# N-Methylhistamine

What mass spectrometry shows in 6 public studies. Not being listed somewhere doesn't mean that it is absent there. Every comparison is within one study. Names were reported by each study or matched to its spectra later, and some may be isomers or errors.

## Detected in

* urine (Homo sapiens) | 2 studies
* blood plasma (Homo sapiens) | 1 study
* cerebrospinal fluid (Mus musculus) | 1 study
* blood serum (Rattus norvegicus) | 1 study
* feces (microbial community with Homo sapiens) | 1 study

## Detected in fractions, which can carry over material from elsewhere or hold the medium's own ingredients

* HT-29 cells, culture medium (Homo sapiens) | 1 study
* Caco-2 cells, culture medium (Homo sapiens) | 1 study